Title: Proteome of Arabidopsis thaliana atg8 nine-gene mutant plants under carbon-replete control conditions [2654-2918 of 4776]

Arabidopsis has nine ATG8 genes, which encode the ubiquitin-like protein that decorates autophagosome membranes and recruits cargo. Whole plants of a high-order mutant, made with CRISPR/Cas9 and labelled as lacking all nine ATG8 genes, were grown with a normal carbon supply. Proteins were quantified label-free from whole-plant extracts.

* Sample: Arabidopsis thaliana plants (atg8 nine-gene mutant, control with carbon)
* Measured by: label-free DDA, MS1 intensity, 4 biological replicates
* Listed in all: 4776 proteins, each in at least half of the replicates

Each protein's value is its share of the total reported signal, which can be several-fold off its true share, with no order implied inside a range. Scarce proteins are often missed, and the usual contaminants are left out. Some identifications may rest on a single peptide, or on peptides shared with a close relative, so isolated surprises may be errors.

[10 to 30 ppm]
* AKR4C11 (Aldo-keto reductase family 4 member C11)
* ALPHAC-AD (AP-2 complex subunit alpha-2)
* AMPD (AMP deaminase)
* APT3 (Adenine phosphoribosyltransferase 3)
* At1g02816 (Uncharacterized protein)
* AT1G03110.1 (tRNA modification 82)
* AT1G04530.1 (tetratricopeptide repeat 4)
* At1g05720 (Selenoprotein F)
* At1g09150 ((thale cress) hypothetical protein)
* At1g10510 (embryo defective 2004)
* At1g14450 (NADH dehydrogenase [ubiquinone] 1 beta subcomplex subunit 3-B)
* At1g20050 (Probable 3-beta-hydroxysteroid-Delta(8),Delta(7)-isomerase)
* At1g21850 (SKU5 similar 8)
* At1g26160 (5'-deoxynucleotidase)
* At1g31160 (HISTIDINE TRIAD NUCLEOTIDE-BINDING 2)
* At1g32220 (Uncharacterized protein At1g32220, chloroplastic)
* At1g35420 (Carboxymethylenebutenolidase homolog)
* At1g66130 (NAD(P)-binding Rossmann-fold superfamily protein)
* At1g69510 (cAMP-regulated phosphoprotein 19-related protein)
* At1g78010 (TrmE-type G domain-containing protein)
* At1g78150 ((thale cress) hypothetical protein)
* At2g01630 (Glucan endo-1,3-beta-glucosidase 3)
* At2g04520 (Eukaryotic translation initiation factor 4C)
* At2g15320 (Leucine-rich repeat (LRR) family protein)
* At2g25430 (Putative clathrin assembly protein At2g25430)
* At2g29670 (Uncharacterized protein At2g29670)
* At2g34460 (Uncharacterized protein At2g34460, chloroplastic)
* AT2G47960.1
* At3g01590 (glucose-6-phosphate 1-epimerase)
* At3g03100 (Probable NADH dehydrogenase [ubiquinone] 1 alpha subcomplex subunit 12)
* AT3G04260.1 (plastid transcriptionally active 3, PIGMENT DEFECTIVE 324)
* At3g04780 (PITH domain-containing protein At3g04780)
* At3g08960 (ARM repeat superfamily protein)
* At3g09890 ((thale cress) hypothetical protein)
* At3g12080 (embryo defective 2738)
* At3g15590 (Pentatricopeptide repeat-containing protein At3g15590, mitochondrial)
* At3g16530 (Lectin-like protein At3g16530)
* At3g18940 (Uncharacterized protein At3g18940)
* At3g20820 (Leucine-rich repeat-containing N-terminal plant-type domain-containing protein)
* At3g21310 (Core-2/I-branching beta-1,6-N-acetylglucosaminyltransferase family protein)
* At3g26460 (Major latex protein-like)
* At3g52390 (At3g52390)
* At3g58600 (Adaptin ear-binding coat-associated protein 1 NECAP-1)
* At4g01037 (Protein WHAT'S THIS FACTOR 1 homolog, chloroplastic)
* At4g05150 (Uncharacterized protein AT4g05150)
* At4g10100 (Molybdopterin synthase sulfur carrier subunit)
* At4g12130 (Putative transferase At4g12130, mitochondrial)
* At4g13860 (RNA-binding (RRM/RBD/RNP motifs) family protein)
* At4g24330 (At4g24330)
* At4g26910 (Dihydrolipoyllysine-residue succinyltransferase component of 2-oxoglutarate dehydrogenase complex 2, mitochondrial)
* At4g27640 (importin-beta 4)
* At4g28706 (PfkB-like carbohydrate kinase family protein)
* At4g30220 (Probable small nuclear ribonucleoprotein F)
* At4g30620 (Nucleoid-associated protein At4g30620, chloroplastic)
* At4g31140 (Glucan endo-1,3-beta-glucosidase 5)
* At4g34412 (At4g34412)
* At4g36945 (PI-PLC X domain-containing protein At5g67130)
* At5g01750 (Protein LURP-one-related 15)
* At5g04710 (M18 aspartyl aminopeptidase2)
* At5g08160 (serine/threonine protein kinase 3)
* At5g11580 (Regulator of chromosome condensation (RCC1) family protein)
* AT5G11720.1 (alpha-glucosidase)
* At5g13360 (Auxin-responsive GH3 family protein)
* At5g14680 (Adenine nucleotide alpha hydrolases-like superfamily protein)
* At5g16730 (WEB family protein At5g16730, chloroplastic)
* At5g24060 (Pentatricopeptide repeat (PPR) superfamily protein)
* At5g25770 (Alpha/beta-Hydrolases superfamily protein)
* At5g40690 (AT5G40690 protein)
* At5g42770 ((thale cress) hypothetical protein)
* At5g49210 (AT5g49210/K21P3_8)
* At5g52960 ((thale cress) hypothetical protein)
* At5g56260 (Putative 4-hydroxy-4-methyl-2-oxoglutarate aldolase 3)
* At5g57460 (TPLATE complex muniscin-like)
* At5g58110 (AT5g58110/k21l19_90)
* At5g58200 (Phosphoesterase)
* BGAL10 (Beta-galactosidase 10)
* BGLU16 (Beta-glucosidase 16)
* BIG2 (Brefeldin A-inhibited guanine nucleotide-exchange protein 2)
* CER26 (Protein ECERIFERUM 26)
* CID10 (Polyadenylate-binding protein-interacting protein 10)
* CKA1 (Casein kinase II subunit alpha-1)
* COL8 (Zinc finger protein CONSTANS-LIKE 8)
* CPK4 (Calcium-dependent protein kinase 4)
* CRR41 (Protein CHLORORESPIRATORY REDUCTION 41, chloroplastic)
* CRT3 (Calreticulin-3)
* DDB1B (DNA damage-binding protein 1b)
* DEGP1 (Protease Do-like 1, chloroplastic)
* ECA4 (Calcium-transporting ATPase 4, endoplasmic reticulum-type)
* ECR (Very-long-chain enoyl-CoA reductase)
* ENODL19 (Early nodulin-like protein 19)
* ERD7 (Protein EARLY-RESPONSIVE TO DEHYDRATION 7, chloroplastic)
* ETFA (Electron transfer flavoprotein subunit alpha, mitochondrial)
* FLK (Flowering locus K homology domain)
* FMOGS-OX5 (Flavin-containing monooxygenase FMO GS-OX5)
* FREE1 (Protein FREE1)
* FTSH12 (ATP-dependent zinc metalloprotease FTSH 12, chloroplastic)
* FYPP1 (Phytochrome-associated serine/threonine-protein phosphatase 1)
* G6PD3 (Glucose-6-phosphate 1-dehydrogenase 3, chloroplastic)
* GC5 (Golgin candidate 5)
* GEM (GLABRA2 expression modulator)
* GGPPS1 (Heterodimeric geranylgeranyl pyrophosphate synthase large subunit 1, chloroplastic)
* GLO4 (Peroxisomal (S)-2-hydroxyacid oxidase GLO4)
* GLO5 (Glycolate oxidase 3)
* GPP1 ((DL)-glycerol-3-phosphatase 1, mitochondrial)
* HAG2 (Histone acetyltransferase type B catalytic subunit)
* HDA6 (Histone deacetylase 6)
* HOL3 (Probable thiol methyltransferase 2)
* HP30-1 (Chloroplastic import inner membrane translocase subunit HP30-1)
* ICDH (Peroxisomal isocitrate dehydrogenase [NADP])
* IF3-2 (Translation initiation factor IF3-2, chloroplastic)
* IPT9 (tRNA dimethylallyltransferase 9)
* JMJ30 (Lysine-specific demethylase JMJ30)
* KDSA2 (2-dehydro-3-deoxyphosphooctonate aldolase 2)
* LSM8 (Sm-like protein LSM8)
* LTPG11 (Non-specific lipid transfer protein GPI-anchored 11)
* MORF6 (Multiple organellar RNA editing factor 6, mitochondrial)
* MOS11 (Protein MODIFIER OF SNC1 11)
* MPC1 (Mitochondrial pyruvate carrier 1)
* MSI4 (WD-40 repeat-containing protein MSI4)
* NFD5 (Small ribosomal subunit protein mS77 (rPPR2))
* NIFU2 (NifU-like protein 2, chloroplastic)
* NRPB1 (DNA-directed RNA polymerase II subunit RPB1)
* NUDT1 (Nudix hydrolase 1)
* OEP37 (Outer envelope pore protein 37, chloroplastic)
* OST1A (Dolichyl-diphosphooligosaccharide--protein glycosyltransferase subunit 1A)
* OST1B (Dolichyl-diphosphooligosaccharide--protein glycosyltransferase subunit 1B)
* OVA4 (Tryptophan--tRNA ligase, chloroplastic/mitochondrial)
* P4H5 (Prolyl 4-hydroxylase 5)
* PAB5 (Polyadenylate-binding protein 5)
* PCNA2 (Proliferating cell nuclear antigen 2)
* PCO3 (Plant cysteine oxidase 3)
* PFD3 (Prefoldin subunit 3)
* PFD6 (Prefoldin subunit 6)
* PIFI (Protein POST-ILLUMINATION CHLOROPHYLL FLUORESCENCE INCREASE, chloroplastic)
* PLR3 (Probable pinoresinol-lariciresinol reductase 3)
* PP2A1 (Serine/threonine-protein phosphatase PP2A-1 catalytic subunit)
* PPD6 (PsbP domain-containing protein 6, chloroplastic)
* PPOX1 (Pyridoxine/pyridoxamine 5'-phosphate oxidase 1, chloroplastic)
* PTAC14 (Protein PLASTID TRANSCRIPTIONALLY ACTIVE 14)
* RABA1A (Ras-related protein RABA1a)
* RABD2A (Ras-related protein RABD2a)
* RBG3 (Glycine-rich RNA-binding protein 3, mitochondrial)
* RBG4 (Glycine-rich RNA-binding protein 4, mitochondrial)
* RD21C (Probable cysteine protease RD21C)
* RE (Protein RETICULATA, chloroplastic)
* RPL26B (Large ribosomal subunit protein uL24y)
* RPL27AC (Large ribosomal subunit protein uL15x)
* RPS15AD (Small ribosomal subunit protein uS8x)
* SAC7 (Phosphoinositide phosphatase SAC7)
* SAR1B (Small COPII coat GTPase SAR1B)
* SAT3 (Serine acetyltransferase 3, mitochondrial)
* SBE2.1 (1,4-alpha-glucan-branching enzyme 2-1, chloroplastic/amyloplastic)
* SCPL48 (Serine carboxypeptidase-like 48)
* SCPL50 (Serine carboxypeptidase-like 50)
* SGT1A (Protein SGT1 homolog A)
* SSL12 (Protein STRICTOSIDINE SYNTHASE-LIKE 12)
* STR4 (Rhodanese-like domain-containing protein 4, chloroplastic)
* SYT1 (Synaptotagmin-1)
* TGG5 (Myrosinase 5)
* TMK3 (Receptor-like kinase TMK3)
* TPK1 (Thiamine pyrophosphokinase 1)
* TPR3 (Topless-related protein 3)
* TUBG1 (Tubulin gamma-1 chain)
* UBA2A (UBP1-associated protein 2A)
* UGT71D2 (UDP-glycosyltransferase 71D2)
* VDAC4 (Mitochondrial outer membrane protein porin 4)
* VIK (Serine/threonine-protein kinase VIK)
* VOZ2 (Transcription factor VOZ2)
* VPS35A (Vacuolar protein sorting-associated protein 35A)
* ZFWD2 (Zinc finger CCCH domain-containing protein 63)

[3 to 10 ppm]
* 2ODDC23.1 (Homoarginine-6-hydroxylase 2-ODD-C23.1)
* AAPT1 (Choline/ethanolaminephosphotransferase 1)
* AGD6 (Probable ADP-ribosylation factor GTPase-activating protein AGD6)
* ARL8A (ADP-ribosylation factor-like protein 8a)
* At1g14650 (Probable splicing factor 3A subunit 1)
* At1g22660 (Polynucleotide adenylyltransferase family protein)
* At1g24050 (At1g24050/T23E23_11)
* At1g24610 ((thale cress) hypothetical protein)
* At1g26300 (BSD domain-containing protein)
* At1g64600 (At1g64600)
* At1g66080 (HIKESHI-like, HIKESHI-LIKE PROTEIN1)
* At1g79910 (Regulator of Vps4 activity in the MVB pathway protein)
* At2g26370 (At2g26370)
* At3g02650 (Small ribosomal subunit protein mS80 (rPPR6))
* At3g03570 ((thale cress) hypothetical protein)
* At3g04830 (ER membrane protein complex subunit 2)
* At3g14920 (Peptide N-acetyl-beta-D-glucosaminyl asparaginase amidase A N-terminal domain-containing protein)
* At3g15180 (ARM repeat superfamily protein)
* At3g22120 (cell wall-plasma membrane linker protein)
* At3g22845 (Transmembrane emp24 domain-containing protein p24beta3)
* AT3G22950.2 (modified transport to the vacuole 8, ADP-ribosylation factor like 5, ADP-ribosylation factor C1)
* At3g25750 (Putative F-box protein At3g25750)
* AT3G45180.1 (Ubiquitin-like protein 5a)
* At3g45770 (Enoyl-[acyl-carrier-protein] reductase, mitochondrial)
* At3g48140 ((thale cress) hypothetical protein)
* At3g51730 (Pulmonary surfactant-associated protein B)
* AT3G59870.1
* At3g61260 (Uncharacterized protein At3g61260)
* At3g62470 (Pentatricopeptide repeat-containing protein At3g62470, mitochondrial)
* At4g17270 (Putative MO25-like protein At4g17270)
* At4g18260 (Cytochrome b561 domain-containing protein At4g18260)
* At4g18905 (Transducin/WD40 repeat-like superfamily protein)
* At4g20150 (Excitatory amino acid transporter)
* At4g29590 (S-adenosyl-L-methionine-dependent methyltransferases superfamily protein)
* At5g12240 (unknown protein)
* At5g42220 (AT5g42220/K5J14_2)
* AT5G43400.1
* At5g46420 (Uncharacterized protein At5g46420)
* AT5G64670.1
* ATR2 (NADPH--cytochrome P450 reductase 2)
* ATS3A (Embryo-specific protein ATS3A)
* BAHD1 (BAHD acyltransferase At5g47980)
* BGAL1 (Beta-galactosidase 1)
* BGAL8 (Beta-galactosidase 8)
* BOLA2 (Protein BOLA2)
* CDC48D (Cell division control protein 48 homolog D)
* CK1 (Probable choline kinase 1)
* COX5B-1 (Cytochrome c oxidase subunit 5b-1, mitochondrial)
* DCR (BAHD acyltransferase DCR)
* DGR2 (Protein DUF642 L-GALACTONO-1,4-LACTONE-RESPONSIVE GENE 2)
* EPSIN1 (Clathrin interactor EPSIN 1)
* FATA2 (Oleoyl-acyl carrier protein thioesterase 2, chloroplastic)
* FTIP4 (FT-interacting protein 4)
* GALAK (Galacturonokinase)
* GAT1 (Thioredoxin M3, chloroplastic)
* GGT3 (Glutathione hydrolase 3)
* ICP55 (Intermediate cleaving peptidase 55, mitochondrial)
* IMPDH (Inosine-5'-monophosphate dehydrogenase 1)
* MAP1A (Methionine aminopeptidase 1A)
* MENB (1,4-dihydroxy-2-naphthoyl-CoA synthase, peroxisomal)
* Mge1 (GrpE protein homolog 1, mitochondrial)
* MMS19 (MMS19 nucleotide excision repair protein homolog)
* MPK3 (Mitogen-activated protein kinase 3)
* MTV1 (Protein MODIFIED TRANSPORT TO THE VACUOLE 1)
* NADP-ME1 (NADP-dependent malic enzyme 1)
* ndhH (NAD(P)H-quinone oxidoreductase subunit H, chloroplastic)
* ndhI (NAD(P)H-quinone oxidoreductase subunit I, chloroplastic)
* OST3B (Probable dolichyl-diphosphooligosaccharide--protein glycosyltransferase subunit 3B)
* PBP2 (PYK10-binding protein 2)
* PIP1.4 (Probable aquaporin PIP1-4)
* PMAT1 (Phenolic glucoside malonyltransferase 1)
* PORC (Protochlorophyllide reductase C, chloroplastic)
* PPR336 (Small ribosomal subunit protein mS86 (rPPR1))
* PUX10 (Plant UBX domain-containing protein 10)
* RABA2A (Ras-related protein RABA2a)
* RAF24 (RAF-like serine/threonine-protein kinase 24)
* REIL2 (Cytoplasmic 60S subunit biogenesis factor REI1 homolog 2)
* REP (Rab escort protein 1)
* RER1B (Protein RER1B)
* RIBA2 (Monofunctional riboflavin biosynthesis protein RIBA 2, chloroplastic)
* RPL2-N (Large ribosomal subunit protein uL2mz, N-terminal part)
* SCPL8 (Serine carboxypeptidase-like 8)
* SDHAF2 (Succinate dehydrogenase assembly factor 2, mitochondrial)
* SDR (Tropinone reductase homolog At2g29360)
* SEC221 (25.3 kDa vesicle transport protein SEC22-1)
* SMD1B (Small nuclear ribonucleoprotein SmD1b)
* SUC1 (Sucrose transport protein SUC1)
* SYCO (Cysteine--tRNA ligase, chloroplastic/mitochondrial)
* TH1 (Thiamine biosynthetic bifunctional enzyme TH1, chloroplastic)
* TON2 (Probable serine/threonine-protein phosphatase 2A regulatory subunit B'' subunit TON2)
* TPS10 (Probable alpha,alpha-trehalose-phosphate synthase [UDP-forming] 10)
* URH1 (Uridine nucleosidase 1)
* VPS29 (Vacuolar protein sorting-associated protein 29)
* WLIM1 (LIM domain-containing protein WLIM1)
* ZEU1 (Thymidylate kinase)